# RHTO_00543, BolA family protein, Rhodotorula toruloides

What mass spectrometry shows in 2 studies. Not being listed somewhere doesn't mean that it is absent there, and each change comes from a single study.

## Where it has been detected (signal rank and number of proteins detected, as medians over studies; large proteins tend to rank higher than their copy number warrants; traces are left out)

  cultured cells | rank 940 of 2600 (2 studies, 730 to 1100)

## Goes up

  120 h stationary phase vs 48 h exponential phase [Rhodotorula toruloides cells grown on xylose in batch bioreactors]: 1.6× (n=3)
  168 h late stationary phase vs 48 h exponential phase [Rhodotorula toruloides cells grown on xylose in batch bioreactors]: 1.8× (n=3)